Tc00.1047053506321.310 ribose-phosphate diphosphokinase in Trypanosoma cruzi

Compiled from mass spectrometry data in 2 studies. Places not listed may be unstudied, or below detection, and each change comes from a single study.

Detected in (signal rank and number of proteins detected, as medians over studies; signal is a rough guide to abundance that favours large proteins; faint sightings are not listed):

epimastigotes [rank 1300 of 7500 (1 study)]
amastigotes [rank 1700 of 4700 (1 study)]
trypomastigotes [rank 1600 of 3400 (1 study)]
cultured cells [rank 1200 of 1900 (1 study)]